Polar plasma metabolites during acute COVID-19 compared with before diagnosis in humans (HILIC, negative ion)

Plasma from a hospital biobank cohort of people who were all diagnosed with COVID-19 was profiled by untargeted HILIC LC-MS/MS in negative ionization mode. Samples taken within 28 days of diagnosis are compared with samples drawn before diagnosis. These are largely different individuals, ranging from mild outpatient cases to fatal ones.

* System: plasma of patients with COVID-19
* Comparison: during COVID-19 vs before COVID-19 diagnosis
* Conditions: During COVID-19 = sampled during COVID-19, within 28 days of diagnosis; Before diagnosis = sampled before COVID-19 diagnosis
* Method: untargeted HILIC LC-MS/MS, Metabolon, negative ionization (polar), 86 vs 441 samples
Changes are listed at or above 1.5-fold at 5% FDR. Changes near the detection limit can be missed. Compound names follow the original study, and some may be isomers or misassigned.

Of 76 compounds tested, none was higher and 3 lower in “During COVID-19” than in “Before diagnosis”.

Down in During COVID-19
Gentisic acid: 2.3×; 4-Hydroxy-2-oxoglutaric acid: 1.5×; Glutaric acid: 1.5×.

Gentisic acid, which comes from the diet and from salicylate metabolism, is the largest change. Its fall may therefore reflect changes in diet or medication during illness. The other lower metabolites, glutaric acid and 4-hydroxy-2-oxoglutaric acid, are intermediates of lysine and hydroxyproline breakdown respectively.